Cab39, Calcium binding protein 39 in Rattus norvegicus [A0A0G2JZH0]

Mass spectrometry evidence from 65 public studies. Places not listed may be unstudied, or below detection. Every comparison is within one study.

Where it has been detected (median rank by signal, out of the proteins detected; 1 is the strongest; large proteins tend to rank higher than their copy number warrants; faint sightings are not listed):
RCS cells  rank 600 of 3400 (1 study)
frontal cortex  rank 830 of 5800 (2 studies, 560 to 1100)
neurointermediate lobe of pituitary  rank 940 of 7400 (2 studies, 910 to 980)
spermatids  rank 730 of 4200 (1 study)
cerebral cortex  rank 700 of 3900 (1 study)
cultured neuronal cells  rank 900 of 6300 (1 study)
trigeminal ganglion  rank 860 of 4800 (1 study)
oligodendrocyte precursor cells  rank 800 of 3400 (1 study)
prostate  rank 850 of 3900 (1 study)
spermatocytes  rank 940 of 4300 (1 study)
NR8383 cells  rank 1100 of 6000 (1 study)
hippocampus  rank 1000 of 4600 (8 studies, middle half 600 to 1200)
spinal cord  rank 1200 of 6700 (2 studies, 900 to 1600)
lung  rank 1400 of 7600 (2 studies, 890 to 1800)
urine  rank 700 of 1900 (1 study)
brain  rank 980 of 3300 (5 studies, 680 to 1200)
neocortex  rank 1000 of 3300 (1 study)
right atrium  rank 1300 of 5700 (1 study)
left atrium  rank 1300 of 5600 (1 study)
cortical neurons  rank 1200 of 4700 (1 study)
right ventricle  rank 1400 of 5300 (1 study)
kidney  rank 1500 of 6200 (4 studies, 960 to 2300)
left ventricle  rank 1400 of 5400 (1 study)
INS-1E cells  rank 2000 of 10000 (1 study)
astrocytes  rank 1200 of 3700 (1 study)
medial amygdala  rank 1400 of 4500 (1 study)
spinal dorsal horn  rank 900 of 1700 (1 study)
kidney tubules  rank 1700 of 5900 (1 study)
glomerulus  rank 1700 of 6200 (1 study)
testis  rank 1500 of 4400 (2 studies, 1100 to 2000)
thymus  rank 1500 of 3800 (1 study)
medial prefrontal cortex  rank 1600 of 4500 (1 study)
heart left ventricle  rank 1400 of 3300 (4 studies, 1200 to 1700)
cardiomyocyte-neuron co-culture  rank 1200 of 2500 (1 study)
cardiac fibroblasts  rank 1400 of 2800 (1 study)
Sertoli cells  rank 1800 of 4400 (1 study)
bone marrow mesenchymal stromal cells  rank 2300 of 7300 (1 study)
nucleus accumbens  rank 2100 of 5900 (2 studies, 1900 to 2300)
primary hepatocytes  rank 1300 of 2200 (1 study)
heart  rank 2000 of 4600 (5 studies, 1100 to 3300)
ovary  rank 1500 of 2400 (1 study)
cerebellar white matter  rank 2100 of 4900 (1 study)
INS-1 cells  rank 2100 of 4600 (1 study)
R28 cells  rank 2100 of 4200 (1 study)
cerebellum molecular layer  rank 2400 of 5100 (1 study)
cardiomyocytes  rank 2200 of 4000 (3 studies, 1400 to 3800)
PC12 cells  rank 2200 of 3900 (1 study)
liver  rank 2200 of 3700 (5 studies, 1900 to 2400)
heart primordium  rank 3300 of 7200 (1 study)
primitive heart tube  rank 3400 of 7100 (1 study)
submandibular gland  rank 2900 of 4700 (1 study)

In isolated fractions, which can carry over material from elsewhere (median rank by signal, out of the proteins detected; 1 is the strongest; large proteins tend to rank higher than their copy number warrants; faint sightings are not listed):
frontal cortex, synaptosomes  rank 760 of 6700 (1 study)
INS-1E cells, cytoplasm  rank 1100 of 6800 (1 study)

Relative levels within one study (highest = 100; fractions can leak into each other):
lung 100, testis 93, kidney 74, skeletal muscle 47
fractions of INS-1E cells: cytoplasm 100, whole 41, nucleus 4, membranes 4

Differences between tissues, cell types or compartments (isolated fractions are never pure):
femoral bone tissue of rats | defect callus with scaffold vs contralateral bone, diabetic rats, 21 days | 1.7× lower (n=4)
Rattus norvegicus INS-1E cells | cytoplasm vs total lysate | 1.9× higher (n=3)
Rattus norvegicus INS-1E cells | membrane fraction vs total lysate | 13× lower (n=3)
Rattus norvegicus INS-1E cells | nucleus vs total lysate | 9.3× lower (n=3)